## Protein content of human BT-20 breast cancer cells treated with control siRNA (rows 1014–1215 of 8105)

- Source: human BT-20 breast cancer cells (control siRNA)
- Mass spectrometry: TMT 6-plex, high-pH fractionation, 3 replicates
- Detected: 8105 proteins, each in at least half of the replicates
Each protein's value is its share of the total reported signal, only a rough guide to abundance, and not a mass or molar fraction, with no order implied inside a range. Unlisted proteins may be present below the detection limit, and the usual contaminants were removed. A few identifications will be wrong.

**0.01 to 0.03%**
gene name	description
ABCE1	ATP-binding cassette sub-family E member 1
ACAA2	3-ketoacyl-CoA thiolase, mitochondrial
ACSL4	Long-chain-fatty-acid--CoA ligase 4
ACTR1A	Alpha-centractin
AHSA1	Activator of 90 kDa heat shock protein ATPase homolog 1
AIMP2	Aminoacyl tRNA synthase complex-interacting multifunctional protein 2
AK3	GTP:AMP phosphotransferase AK3, mitochondrial
AKAP1	A-kinase anchor protein 1, mitochondrial
AKAP13	A-kinase anchor protein 13
AKAP9	A-kinase anchor protein 9
ALDH1B1	Aldehyde dehydrogenase X, mitochondrial
ALDH9A1	4-trimethylaminobutyraldehyde dehydrogenase
ANK3	Ankyrin-3
API5	Apoptosis inhibitor 5
APMAP	Adipocyte plasma membrane-associated protein
ARL6IP5	PRA1 family protein 3
ARPC4	Actin-related protein 2/3 complex subunit 4
ATP13A1	Endoplasmic reticulum transmembrane helix translocase
ATP5PB	ATP synthase peripheral stalk subunit b, mitochondrial
ATXN2L	Ataxin-2-like protein
BAZ1A	Bromodomain adjacent to zinc finger domain protein 1A
BOD1L1	Biorientation of chromosomes in cell division protein 1-like 1
CAPNS1	Calpain small subunit 1
CC2D1A	Coiled-coil and C2 domain-containing protein 1A
CD2AP	CD2-associated protein
CDC42BPB	Serine/threonine-protein kinase MRCK beta
CDK1	Cyclin-dependent kinase 1
CEP131	Centrosomal protein of 131 kDa
CHERP	Calcium homeostasis endoplasmic reticulum protein
CLINT1	Clathrin interactor 1
CLPB	Mitochondrial disaggregase
CLTB	Clathrin light chain B
CLUH	Clustered mitochondria protein homolog
COPS2	COP9 signalosome complex subunit 2
CPNE1	Copine-1
CPT1A	Carnitine O-palmitoyltransferase 1, liver isoform
CPT2	Carnitine O-palmitoyltransferase 2, mitochondrial
CSTF3	Cleavage stimulation factor subunit 3
CTAGE5	cTAGE family member 5
CTNNBL1	Beta-catenin-like protein 1
CUL1	Cullin-1
DCTN2	Dynactin subunit 2
DDX41	Probable ATP-dependent RNA helicase DDX41
DLST	Dihydrolipoyllysine-residue succinyltransferase component of 2-oxoglutarate dehydrogenase complex, mitochondrial
DNAJB11	DnaJ homolog subfamily B member 11
DNAJC3	DnaJ homolog subfamily C member 3
DNAJC7	DnaJ homolog subfamily C member 7
DNAJC8	DnaJ homolog subfamily C member 8
DOCK7	Dedicator of cytokinesis protein 7
DPP3	Dipeptidyl peptidase 3
DTX3L	E3 ubiquitin-protein ligase DTX3L
DTYMK	Thymidylate kinase
DYNC1LI1	Cytoplasmic dynein 1 light intermediate chain 1
EIF3H	Eukaryotic translation initiation factor 3 subunit H
EIF3J	Eukaryotic translation initiation factor 3 subunit J
EIF4G3	Eukaryotic translation initiation factor 4 gamma 3
EIF5	Eukaryotic translation initiation factor 5
EPCAM	Epithelial cell adhesion molecule
EXOSC10	Exosome complex component 10
FARSB	Phenylalanine--tRNA ligase beta subunit
FHL2	Four and a half LIM domains protein 2
FKBP15	FK506-binding protein 15
FKBP8	Peptidyl-prolyl cis-trans isomerase FKBP8
GALNT3	Polypeptide N-acetylgalactosaminyltransferase 3
GATAD2A	Transcriptional repressor p66-alpha
GBF1	Golgi-specific brefeldin A-resistance guanine nucleotide exchange factor 1
GEMIN5	Gem-associated protein 5
GIGYF2	GRB10-interacting GYF protein 2
GNA13	Guanine nucleotide-binding protein subunit alpha-13
GOLGA5	Golgin subfamily A member 5
GOLM2	Protein GOLM2
GOLPH3	Golgi phosphoprotein 3
GORASP2	Golgi reassembly-stacking protein 2
HARS1	Histidine--tRNA ligase, cytoplasmic
HDAC1	Histone deacetylase 1
HDGFL2	Hepatoma-derived growth factor-related protein 2
HECTD1	E3 ubiquitin-protein ligase HECTD1
HIBCH	3-hydroxyisobutyryl-CoA hydrolase, mitochondrial
HIP1R	Huntingtin-interacting protein 1-related protein
HMGA1	High mobility group protein HMG-I/HMG-Y
HPRT1	Hypoxanthine-guanine phosphoribosyltransferase
HSPG2	Basement membrane-specific heparan sulfate proteoglycan core protein
HTATIP2	Protein HTATIP2
IK	Protein Red
IPO9	Importin-9
ITGA6	Integrin alpha-6
KHDRBS1	KH domain-containing, RNA-binding, signal transduction-associated protein 1
KLC1	Kinesin light chain 1
KMT2A	Histone-lysine N-methyltransferase 2A
L1RE1	LINE-1 retrotransposable element ORF1 protein
LPP	Lipoma-preferred partner
LRRC47	Leucine-rich repeat-containing protein 47
LUC7L3	Cisplatin resistance-associated overexpressed protein, isoform CRA_b
MAGED2	Melanoma-associated antigen D2
MAGOHB	Protein mago nashi homolog 2
MRE11	Double-strand break repair protein MRE11
MRPS22	Small ribosomal subunit protein mS22
MRPS31	Small ribosomal subunit protein mS31
NAPA	Alpha-soluble NSF attachment protein
NARS1	Asparagine--tRNA ligase, cytoplasmic
NBAS	NBAS subunit of NRZ tethering complex
NCAPG	Condensin complex subunit 3
NCBP1	Nuclear cap-binding protein subunit 1
NDC80	Kinetochore protein NDC80 homolog
NSDHL	Sterol-4-alpha-carboxylate 3-dehydrogenase, decarboxylating
NUP54	Nucleoporin p54
OCIAD1	OCIA domain-containing protein 1
PARP14	Protein mono-ADP-ribosyltransferase PARP14
PCNT	Pericentrin
PDAP1	28 kDa heat- and acid-stable phosphoprotein
PDHA1	Pyruvate dehydrogenase E1 component subunit alpha, somatic form, mitochondrial
PEBP1	Phosphatidylethanolamine-binding protein 1
PES1	Pescadillo homolog
PGM2	Phosphopentomutase
PGRMC1	Membrane-associated progesterone receptor component 1
PICALM	Phosphatidylinositol-binding clathrin assembly protein
PNP	Purine nucleoside phosphorylase
POLR2B	DNA-directed RNA polymerase II subunit RPB2
PPP4R3A	Serine/threonine-protein phosphatase 4 regulatory subunit 3A
PPP5C	Serine/threonine-protein phosphatase 5
PRDX3	Thioredoxin-dependent peroxide reductase, mitochondrial
PRDX5	Peroxiredoxin-5, mitochondrial
PRORP	Mitochondrial ribonuclease P catalytic subunit
PRPF3	U4/U6 small nuclear ribonucleoprotein Prp3
PRPF4	U4/U6 small nuclear ribonucleoprotein Prp4
PSMB1	Proteasome subunit beta type-1
PSMB7	Proteasome subunit beta type-7
PSME3	Proteasome activator complex subunit 3
PTCD3	Small ribosomal subunit protein mS39
PTMA	Thymosin alpha-1
PTPN11	Tyrosine-protein phosphatase non-receptor type 11
PTPN23	Tyrosine-protein phosphatase non-receptor type 23
PUM3	Pumilio homolog 3
RAC1	Ras-related C3 botulinum toxin substrate 1
RALA	Ras-related protein Ral-A
RB1	Retinoblastoma-associated protein
RCC1	Regulator of chromosome condensation
RNPEP	Aminopeptidase B
RPA1	Replication protein A 70 kDa DNA-binding subunit
RPL10	Large ribosomal subunit protein uL16
RPL18A	Large ribosomal subunit protein eL20
RPL21	Large ribosomal subunit protein eL21
RPL27	Large ribosomal subunit protein eL27
RPL32	60S ribosomal protein L32
RPS20	Small ribosomal subunit protein uS10
RPS7	Small ribosomal subunit protein eS7
RRM2	Ribonucleoside-diphosphate reductase subunit M2
RTF1	RNA polymerase-associated protein RTF1 homolog
SAE1	SUMO-activating enzyme subunit 1
SAMM50	Sorting and assembly machinery component 50 homolog
SAP18	Histone deacetylase complex subunit SAP18
SCRIB	Protein scribble homolog
SEC23A	Protein transport protein Sec23A
SEC24C	Protein transport protein Sec24C
SEC31A	Protein transport protein Sec31A
SETX	Probable helicase senataxin
SH3GL1	Endophilin-A2
SKIC3	Superkiller complex protein 3
SKP1	S-phase kinase-associated protein 1
SLC25A12	Electrogenic aspartate/glutamate antiporter SLC25A12, mitochondrial
SMARCA2	SWI/SNF-related matrix-associated actin-dependent regulator of chromatin subfamily A member 2
SMU1	WD40 repeat-containing protein SMU1
SNX1	Sorting nexin-1
SNX6	Sorting nexin-6
SOD1	Superoxide dismutase [Cu-Zn]
SORT1	Sortilin
SRC	Proto-oncogene tyrosine-protein kinase Src
SRPK1	SRSF protein kinase 1
SRPRA	Signal recognition particle receptor subunit alpha
STAG2	Cohesin subunit SA-2
STAT3	Signal transducer and activator of transcription 3
STIM1	STIM1L
STXBP3	Syntaxin-binding protein 3
SULT1A1	Sulfotransferase 1A1
TASOR	Protein TASOR
TBCA	Tubulin-specific chaperone A
TBL1XR1	F-box-like/WD repeat-containing protein TBL1XR1
TECR	Very-long-chain enoyl-CoA reductase
TFG	Protein TFG
THEM6	Protein THEM6
TMED9	Transmembrane emp24 domain-containing protein 9
TMEM43	Transmembrane protein 43
TNPO1	Transportin-1
TOMM34	Mitochondrial import receptor subunit TOM34
TPD52L2	Tumor protein D54
TPP2	Tripeptidyl-peptidase 2
TRIM33	E3 ubiquitin-protein ligase TRIM33
TSFM	Elongation factor Ts, mitochondrial
TSN	Translin
TXN	Thioredoxin
UACA	Uveal autoantigen with coiled-coil domains and ankyrin repeats
UBA2	SUMO-activating enzyme subunit 2
UHRF1	E3 ubiquitin-protein ligase UHRF1
UMPS	Uridine 5'-monophosphate synthase
UQCRB	Cytochrome b-c1 complex subunit 7
USP24	Ubiquitin carboxyl-terminal hydrolase 24
USP8	Ubiquitin carboxyl-terminal hydrolase 8
UTP20	Small subunit processome component 20 homolog
XPO7	Exportin-7
YME1L1	ATP-dependent zinc metalloprotease YME1L1
YWHAB	14-3-3 protein beta/alpha
ZMYND8	MYND-type zinc finger-containing chromatin reader ZMYND8